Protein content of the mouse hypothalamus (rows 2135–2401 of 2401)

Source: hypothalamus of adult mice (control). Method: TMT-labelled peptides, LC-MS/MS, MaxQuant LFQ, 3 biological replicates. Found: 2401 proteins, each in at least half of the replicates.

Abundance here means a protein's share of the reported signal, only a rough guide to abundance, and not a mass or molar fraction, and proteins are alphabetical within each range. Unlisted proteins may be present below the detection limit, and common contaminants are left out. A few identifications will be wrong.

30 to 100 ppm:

| Symbol | Accession | Description |
| --- | --- | --- |
| Aamdc | Q8R0P4 | Mth938 domain-containing protein |
| Afdn | Q9QZQ1 | Afadin |
| Agfg2 | Q80WC7 | Arf-GAP domain and FG repeat-containing protein 2 |
| Ank1 | Q02357 | Ankyrin-1 |
| Anxa2 | P07356 | Annexin A2 |
| Anxa3 | O35639 | Annexin A3 |
| Ap1s2 | Q9DB50 | AP-1 complex subunit sigma-2 |
| Armc6 | Q8BNU0 | Armadillo repeat-containing protein 6 |
| Atxn2l | Q7TQH0 | Ataxin-2-like protein |
| Bckdha | P50136 | 2-oxoisovalerate dehydrogenase subunit alpha, mitochondrial |
| Bub3 | Q9WVA3 | Mitotic checkpoint protein BUB3 |
| Camkk1 | Q8VBY2 | Calcium/calmodulin-dependent protein kinase kinase 1 |
| Cbr4 | Q91VT4 | 3-oxoacyl-[acyl-carrier-protein] reductase |
| Clip1 | Q922J3 | CAP-Gly domain-containing linker protein 1 |
| Clvs1 | Q9D4C9 | Clavesin-1 |
| Coa6 | Q8BGD8 | Cytochrome c oxidase assembly factor 6 homolog |
| Creld1 | Q91XD7 | Protein disulfide isomerase Creld1 |
| Cryl1 | Q99KP3 | Lambda-crystallin homolog |
| Cyp2d11/Cyp2d10 | P24457 | Cytochrome P450 2D11 |
| Dctn6 | Q9WUB4 | Dynactin subunit 6 |
| Dlgap4 | B1AZP2 | Disks large-associated protein 4 |
| Eif3m | Q99JX4 | Eukaryotic translation initiation factor 3 subunit M |
| Elp2 | Q91WG4 | Elongator complex protein 2 |
| Eml1 | Q05BC3 | Echinoderm microtubule-associated protein-like 1 |
| Exoc8 | Q6PGF7 | Exocyst complex component 8 |
| Fah | P35505 | Fumarylacetoacetase |
| Fbll1 | Q80WS3 | RNA 2'-O-methyltransferase FBLL1 |
| Fgg | Q8VCM7 | Fibrinogen gamma chain |
| Fmnl2 | A2APV2 | Formin-like protein 2 |
| Gcdh | Q60759 | Glutaryl-CoA dehydrogenase, mitochondrial |
| Gclm | O09172 | Glutamate--cysteine ligase regulatory subunit |
| Gde1 | Q9JL56 | Glycerophosphodiester phosphodiesterase 1 |
| Gfra2 | O08842 | GDNF family receptor alpha-2 |
| Gripap1 | Q8VD04 | GRIP1-associated protein 1 |
| Grm1 | P97772 | Metabotropic glutamate receptor 1 |
| Gyg1 | Q9R062 | Glycogenin-1 |
| Habp4 | Q9JKS5 | Intracellular hyaluronan-binding protein 4 |
| Hcfc1 | Q61191 | Host cell factor 1 |
| Hdhd3 | Q9CYW4 | Haloacid dehalogenase-like hydrolase domain-containing protein 3 |
| Hnrnpul1 | Q8VDM6 | Heterogeneous nuclear ribonucleoprotein U-like protein 1 |
| Hook3 | Q8BUK6 | Protein Hook homolog 3 |
| Hsd17b8 | P50171 | (3R)-3-hydroxyacyl-CoA dehydrogenase |
| Huwe1 | Q7TMY8 | E3 ubiquitin-protein ligase HUWE1 |
| Idi1 | P58044 | Isopentenyl-diphosphate Delta-isomerase 1 |
| Itgb1 | P09055 | Integrin beta-1 |
| Kcnip4/Kcnip1 | Q6PHZ8 | Kv channel-interacting protein 4 |
| Kif3a | P28741 | Kinesin-like protein KIF3A |
| Kifbp | Q6ZPU9 | KIF-binding protein |
| L2hgdh | Q91YP0 | L-2-hydroxyglutarate dehydrogenase, mitochondrial |
| Lyplal1 | Q3UFF7 | Lysophospholipase-like protein 1 |
| Lztfl1 | Q9JHQ5 | Leucine zipper transcription factor-like protein 1 |
| Maip1 | Q8BHE8 | m-AAA protease-interacting protein 1, mitochondrial |
| Mpdu1 | Q9R0Q9 | Mannose-P-dolichol utilization defect 1 protein |
| Mtfr1l | Q9CWE0 | Mitochondrial fission regulator 1-like |
| Myo6 | Q64331 | Unconventional myosin-VI |
| Ngef | Q8CHT1 | Ephexin-1 |
| Nme3 | Q9WV85 | Nucleoside diphosphate kinase 3 |
| Pabpn1 | Q8CCS6 | Polyadenylate-binding protein 2 |
| Pcyox1l | Q8C7K6 | Prenylcysteine oxidase 1-like |
| Pip4k2c | Q91XU3 | Phosphatidylinositol 5-phosphate 4-kinase type-2 gamma |
| Pitrm1 | Q8K411 | Presequence protease, mitochondrial |
| Plaa | P27612 | Phospholipase A-2-activating protein |
| Preb | Q9WUQ2 | Guanine nucleotide-exchange factor SEC12 |
| Psmd8 | Q9CX56 | 26S proteasome non-ATPase regulatory subunit 8 |
| Rab11fip5 | Q8R361 | Rab11 family-interacting protein 5 |
| Rab39b | Q8BHC1 | Ras-related protein Rab-39B |
| Ranbp3 | Q9CT10 | Ran-binding protein 3 |
| Scyl2 | Q8CFE4 | SCY1-like protein 2 |
| Sf3a1 | Q8K4Z5 | Splicing factor 3A subunit 1 |
| Sirt5 | Q8K2C6 | NAD-dependent protein deacylase sirtuin-5, mitochondrial |
| Slc20a2 | Q80UP8 | Sodium-dependent phosphate transporter 2 |
| Slc25a20 | Q9Z2Z6 | Mitochondrial carnitine/acylcarnitine carrier protein |
| Slc25a23 | Q6GQS1 | Mitochondrial adenyl nucleotide antiporter SLC25A23 |
| Slc30a1 | Q60738 | Proton-coupled zinc antiporter SLC30A1 |
| Snrpc | Q62241 | U1 small nuclear ribonucleoprotein C |
| Snta1 | Q61234 | Alpha-1-syntrophin |
| Spock2 | Q9ER58 | Testican-2 |
| Srp54 | P14576 | Signal recognition particle subunit SRP54 |
| Ssr1 | Q9CY50 | Translocon-associated protein subunit alpha |
| Stim1 | P70302 | Stromal interaction molecule 1 |
| Timm8b | P62077 | Mitochondrial import inner membrane translocase subunit Tim8 B |
| Tmem43 | Q9DBS1 | Transmembrane protein 43 |
| Tp53bp1 | P70399 | TP53-binding protein 1 |
| Traf3 | Q60803 | TNF receptor-associated factor 3 |
| Tsg101 | Q61187 | Tumor susceptibility gene 101 protein |
| Txndc12 | Q9CQU0 | Thioredoxin domain-containing protein 12 |
| Ubap2l | Q80X50 | Ubiquitin-associated protein 2-like |
| Ube2i | P63280 | SUMO-conjugating enzyme UBC9 |
| Usp46/Usp12 | P62069 | Ubiquitin carboxyl-terminal hydrolase 46 |
| Vcpip1 | Q8CDG3 | Deubiquitinating protein VCPIP1 |
| Vps51 | Q3UVL4 | Vacuolar protein sorting-associated protein 51 homolog |
| Vps52 | Q8C754 | Vacuolar protein sorting-associated protein 52 homolog |

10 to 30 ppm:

| Gene | Protein id | Name |
| --- | --- | --- |
| Abcb8 | Q9CXJ4 | Mitochondrial potassium channel ATP-binding subunit |
| Ablim1 | Q8K4G5 | Actin-binding LIM protein 1 |
| Acad8 | Q9D7B6 | Isobutyryl-CoA dehydrogenase, mitochondrial |
| Acbd6 | Q9D061 | Acyl-CoA-binding domain-containing protein 6 |
| Acsf3 | Q3URE1 | Malonate--CoA ligase ACSF3, mitochondrial |
| Acss2 | Q9QXG4 | Acetyl-coenzyme A synthetase, cytoplasmic |
| Adgrl3 | Q80TS3 | Adhesion G protein-coupled receptor L3 |
| Api5 | O35841 | Apoptosis inhibitor 5 |
| Asap1 | Q9QWY8 | Arf-GAP with SH3 domain, ANK repeat and PH domain-containing protein 1 |
| Atp9a | O70228 | Probable phospholipid-transporting ATPase IIA |
| Bcl2l1 | Q64373 | Bcl-2-like protein 1 |
| Bclaf1 | Q8K019 | Bcl-2-associated transcription factor 1 |
| Bpgm | P15327 | Bisphosphoglycerate mutase |
| Braf | P28028 | Serine/threonine-protein kinase B-raf |
| Bzw1 | Q9CQC6 | eIF5-mimic protein 2 |
| C1qc | Q02105 | Complement C1q subcomponent subunit C |
| C2cd5 | Q7TPS5 | C2 domain-containing protein 5 |
| C3 | P01027 | Complement C3 |
| Cacna2d3 | Q9Z1L5 | Voltage-dependent calcium channel subunit alpha-2/delta-3 |
| Ccdc6 | D3YZP9 | Coiled-coil domain-containing protein 6 |
| Ces1c | P23953 | Carboxylesterase 1C |
| Cfap418 | Q3UJP5 | Cilia- and flagella-associated protein 418 |
| Cfdp1 | O88271 | Craniofacial development protein 1 |
| Chga | P26339 | Chromogranin-A |
| Chmp3 | Q9CQ10 | Charged multivesicular body protein 3 |
| Cnpy3 | Q9DAU1 | Protein canopy homolog 3 |
| Cpt1a | P97742 | Carnitine O-palmitoyltransferase 1, liver isoform |
| Cryzl2 | Q3UNZ8 | Quinone oxidoreductase-like protein 2 |
| Cttnbp2 | B9EJA2 | Cortactin-binding protein 2 |
| Dap3 | Q9ER88 | Small ribosomal subunit protein mS29 |
| Dhdh | Q9DBB8 | Trans-1,2-dihydrobenzene-1,2-diol dehydrogenase |
| Dip2a | Q8BWT5 | Disco-interacting protein 2 homolog A |
| Dmd | P11531 | Dystrophin |
| Eef1e1 | Q9D1M4 | Eukaryotic translation elongation factor 1 epsilon-1 |
| Efnb3 | O35393 | Ephrin-B3 |
| Eftud2 | O08810 | 116 kDa U5 small nuclear ribonucleoprotein component |
| Eif3g | Q9Z1D1 | Eukaryotic translation initiation factor 3 subunit G |
| Eif6 | O55135 | Eukaryotic translation initiation factor 6 |
| Elfn2 | Q68FM6 | Protein phosphatase 1 regulatory subunit 29 |
| Emb | P21995 | Embigin |
| Emc3 | Q99KI3 | ER membrane protein complex subunit 3 |
| Ephb1/Ephb2/Epha2/… | Q8CBF3 | Ephrin type-B receptor 1 |
| Ero1a | Q8R180 | ERO1-like protein alpha |
| Evl | P70429 | Ena/VASP-like protein |
| Exoc1 | Q8R3S6 | Exocyst complex component 1 |
| Exoc4 | O35382 | Exocyst complex component 4 |
| F3 | P20352 | Tissue factor |
| Fbxo3 | Q9DC63 | F-box only protein 3 |
| Fbxo41 | Q6NS60 | F-box only protein 41 |
| Fgb | Q8K0E8 | Fibrinogen beta chain |
| Fnta | Q61239 | Protein farnesyltransferase/geranylgeranyltransferase type-1 subunit alpha |
| Fxr1 | Q61584 | RNA-binding protein FXR1 |
| Gabra3 | P26049 | Gamma-aminobutyric acid receptor subunit alpha-3 |
| Gak | Q99KY4 | Cyclin-G-associated kinase |
| Gba2 | Q69ZF3 | Non-lysosomal glucosylceramidase |
| Ggps1 | Q9WTN0 | Geranylgeranyl pyrophosphate synthase |
| Grm5 | Q3UVX5 | Metabotropic glutamate receptor 5 |
| Gss | P51855 | Glutathione synthetase |
| Haghl | Q9DB32 | Hydroxyacylglutathione hydrolase-like protein |
| Ide | Q9JHR7 | Insulin-degrading enzyme |
| Igbp1 | Q61249 | Immunoglobulin-binding protein 1 |
| Ipo4 | Q8VI75 | Importin-4 |
| Ipo9 | Q91YE6 | Importin-9 |
| Iqcb1 | Q8BP00 | IQ calmodulin-binding motif-containing protein 1 |
| Isca1 | Q9D924 | Iron-sulfur cluster assembly 1 homolog, mitochondrial |
| Ist1 | Q9CX00 | IST1 homolog |
| Itfg1 | Q99KW9 | T-cell immunomodulatory protein |
| Itgav | P43406 | Integrin alpha-V |
| Kcnma1 | Q08460 | Calcium-activated potassium channel subunit alpha-1 |
| Kctd16 | Q5DTY9 | BTB/POZ domain-containing protein KCTD16 |
| Lrrc8a | Q80WG5 | Volume-regulated anion channel subunit LRRC8A |
| Luc7l2/Luc7l | Q7TNC4 | Putative RNA-binding protein Luc7-like 2 |
| Luc7l3 | Q5SUF2 | Luc7-like protein 3 |
| Map2k2 | Q63932 | Dual specificity mitogen-activated protein kinase kinase 2 |
| Marchf5 | Q3KNM2 | E3 ubiquitin-protein ligase MARCHF5 |
| Matk/Csk | P41242 | Megakaryocyte-associated tyrosine-protein kinase |
| Mblac2 | Q8BL86 | Acyl-coenzyme A thioesterase MBLAC2 |
| Mecr | Q9DCS3 | Enoyl-[acyl-carrier-protein] reductase, mitochondrial |
| Mon2 | Q80TL7 | Protein MON2 homolog |
| Mras | O08989 | Ras-related protein M-Ras |
| Mtmr9 | Q9Z2D0 | Myotubularin-related protein 9 |
| Mydgf | Q9CPT4 | Myeloid-derived growth factor |
| Myh14 | Q6URW6 | Myosin-14 |
| Ndufaf4 | Q9D1H6 | NADH dehydrogenase [ubiquinone] 1 alpha subcomplex assembly factor 4 |
| Neo1 | P97798 | Neogenin |
| Nit1 | Q8VDK1 | Deaminated glutathione amidase |
| Nln | Q91YP2 | Neurolysin, mitochondrial |
| Nolc1 | E9Q5C9 | Nucleolar and coiled-body phosphoprotein 1 |
| Nomo1 | Q6GQT9 | BOS complex subunit NOMO1 |
| Nrbp1 | Q99J45 | Nuclear receptor-binding protein |
| Nt5c2 | Q3V1L4 | Cytosolic purine 5'-nucleotidase |
| Osbpl2 | Q8BX94 | Oxysterol-binding protein-related protein 2 |
| Pacs2 | Q3V3Q7 | Phosphofurin acidic cluster sorting protein 2 |
| Padi2 | Q08642 | Protein-arginine deiminase type-2 |
| Pbdc1 | Q9D0B6 | Protein PBDC1 |
| Pcsk2 | P21661 | Neuroendocrine convertase 2 |
| Pex14 | Q9R0A0 | Peroxisomal membrane protein PEX14 |
| Phaf1 | Q922R1 | Phagosome assembly factor 1 |
| Pi4k2a | Q2TBE6 | Phosphatidylinositol 4-kinase type 2-alpha |
| Plxnb2 | B2RXS4 | Plexin-B2 |
| Pmpca | Q9DC61 | Mitochondrial-processing peptidase subunit alpha |
| Pmpcb | Q9CXT8 | Mitochondrial-processing peptidase subunit beta |
| Pnoc | Q64387 | Prepronociceptin |
| Ppp1r12a | Q9DBR7 | Protein phosphatase 1 regulatory subunit 12A |
| Ppp6r2 | Q8R3Q2 | Serine/threonine-protein phosphatase 6 regulatory subunit 2 |
| Ppp6r3 | Q922D4 | Serine/threonine-protein phosphatase 6 regulatory subunit 3 |
| Prps2 | Q9CS42 | Ribose-phosphate pyrophosphokinase 2 |
| Prpsap1 | Q9D0M1 | Phosphoribosyl pyrophosphate synthase-associated protein 1 |
| Psme2 | P97372 | Proteasome activator complex subunit 2 |
| Pten | O08586 | Phosphatidylinositol 3,4,5-trisphosphate 3-phosphatase and dual-specificity protein phosphatase PTEN |
| Ptgr3 | Q8BGC4 | Prostaglandin reductase-3 |
| Ptpn9 | O35239 | Tyrosine-protein phosphatase non-receptor type 9 |
| Q91V76 | Q91V76 | Ester hydrolase C11orf54 homolog |
| Rab15 | Q8K386 | Ras-related protein Rab-15 |
| Rab24 | P35290 | Ras-related protein Rab-24 |
| Rab2b | P59279 | Ras-related protein Rab-2B |
| Rab9a | Q9R0M6 | Ras-related protein Rab-9A |
| Rabep1 | O35551 | Rab GTPase-binding effector protein 1 |
| Rabgap1 | A2AWA9 | Rab GTPase-activating protein 1 |
| Ralb | Q9JIW9 | Ras-related protein Ral-B |
| Ralgapb | Q8BQZ4 | Ral GTPase-activating protein subunit beta |
| Rims1 | Q99NE5 | Regulating synaptic membrane exocytosis protein 1 |
| Rpl22l1 | Q9D7S7 | Ribosomal protein eL22-like 1 |
| Rragc/Rragd | Q99K70 | Ras-related GTP-binding protein C |
| RtcA | Q9D7H3 | RNA 3'-terminal phosphate cyclase |
| Rwdd1 | Q9CQK7 | RWD domain-containing protein 1 |
| Scrg1 | O88745 | Scrapie-responsive protein 1 |
| Sdcbp | O08992 | Syntenin-1 |
| Sh2d5 | Q8JZW5 | SH2 domain-containing protein 5 |
| Sh3kbp1 | Q8R550 | SH3 domain-containing kinase-binding protein 1 |
| Shank3 | Q4ACU6 | SH3 and multiple ankyrin repeat domains protein 3 |
| Shroom2 | A2ALU4 | Protein Shroom2 |
| Skt | A2AQ25 | Sickle tail protein |
| Slc25a10 | Q9QZD8 | Mitochondrial dicarboxylate carrier |
| Slc27a4 | Q91VE0 | Long-chain fatty acid transport protein 4 |
| Slc4a8 | Q8JZR6 | Electroneutral sodium bicarbonate exchanger 1 |
| Smu1 | Q3UKJ7 | WD40 repeat-containing protein SMU1 |
| Snrnp200 | Q6P4T2 | U5 small nuclear ribonucleoprotein 200 kDa helicase |
| Snx30 | Q8CE50 | Sorting nexin-30 |
| Sorcs2 | Q9EPR5 | VPS10 domain-containing receptor SorCS2 |
| Srgap2 | Q91Z67 | SLIT-ROBO Rho GTPase-activating protein 2 |
| Srrt | Q99MR6 | Serrate RNA effector molecule homolog |
| Srsf10 | Q9R0U0 | Serine/arginine-rich splicing factor 10 |
| Strn4 | P58404 | Striatin-4 |
| Stxbp3 | Q60770 | Syntaxin-binding protein 3 |
| Susd2 | Q9DBX3 | Sushi domain-containing protein 2 |
| Syt3 | O35681 | Synaptotagmin-3 |
| Tcea1 | P10711 | Transcription elongation factor A protein 1 |
| Tcp11l1 | Q8BTG3 | T-complex protein 11-like protein 1 |
| Thrap3 | Q569Z6 | Thyroid hormone receptor-associated protein 3 |
| Thumpd1 | Q99J36 | THUMP domain-containing protein 1 |
| Tial1/Tia1 | P70318 | Nucleolysin TIAR |
| Timm10b | Q9WV96 | Mitochondrial import inner membrane translocase subunit Tim10 B |
| Tnc | Q80YX1 | Tenascin |
| Tnik/Map4k4 | P83510 | Traf2 and NCK-interacting protein kinase |
| Tpmt | O55060 | Thiopurine S-methyltransferase |
| Trappc1 | Q5NCF2 | Trafficking protein particle complex subunit 1 |
| Trappc2l | Q9JME7 | Trafficking protein particle complex subunit 2-like protein |
| Trnt1 | Q8K1J6 | CCA tRNA nucleotidyltransferase 1, mitochondrial |
| Trpv2 | Q9WTR1 | Transient receptor potential cation channel subfamily V member 2 |
| Ttll12 | Q3UDE2 | Tubulin--tyrosine ligase-like protein 12 |
| Tubb1 | A2AQ07 | Tubulin beta-1 chain |
| Uba6 | Q8C7R4 | Ubiquitin-like modifier-activating enzyme 6 |
| Ube2z | Q3UE37 | Ubiquitin-conjugating enzyme E2 Z |
| Ubr4 | A2AN08 | E3 ubiquitin-protein ligase UBR4 |
| Ufc1 | Q9CR09 | Ubiquitin-fold modifier-conjugating enzyme 1 |
| Ufd1 | P70362 | Ubiquitin recognition factor in ER-associated degradation protein 1 |
| Vps53 | Q8CCB4 | Vacuolar protein sorting-associated protein 53 homolog |
| Vwa8 | Q8CC88 | von Willebrand factor A domain-containing protein 8 |
| Wasl | Q91YD9 | Actin nucleation-promoting factor WASL |
| Wdr44 | Q6NVE8 | WD repeat-containing protein 44 |
| Wdr48 | Q8BH57 | WD repeat-containing protein 48 |
| Xpo5 | Q924C1 | Exportin-5 |
| Yif1b | Q9CX30 | Protein YIF1B |
| Znrd2 | P56873 | Protein ZNRD2 |